Title: LONP1 – Lon protease homolog, mitochondrial in Gallus gallus

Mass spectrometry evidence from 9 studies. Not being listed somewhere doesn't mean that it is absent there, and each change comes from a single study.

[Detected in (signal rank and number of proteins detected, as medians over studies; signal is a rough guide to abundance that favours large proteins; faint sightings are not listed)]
- DT40 cells [rank 300 of 5100 (2 studies, 270 to 320)]
- bursa of Fabricius (Gallus gallus with Reticuloendotheliosis virus) [rank 320 of 5600 (1 study)]
- midbrain [rank 580 of 5800 (1 study)]
- chondrogenic micromass culture [rank 950 of 5900 (1 study)]
- liver [rank 970 of 5300 (1 study)]
- embryonic fibroblasts [rank 1100 of 2300 (1 study)]
- brain [rank 2200 of 6300 (1 study)]

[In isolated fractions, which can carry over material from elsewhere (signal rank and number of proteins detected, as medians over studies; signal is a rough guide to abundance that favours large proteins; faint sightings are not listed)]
- DT40 cells, chromatin [rank 1700 of 5700 (1 study)]

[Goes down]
- day 6 vs day 1 of chondrogenic culture [chondrogenic micromass cultures from chicken embryonic limb bud chondroprogenitor cells]: 1.5x (n=3)

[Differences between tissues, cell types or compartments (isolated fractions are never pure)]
- migrasomes (trypsin) vs cell body [Gallus gallus embryo cells]: 1.9x higher (n=2)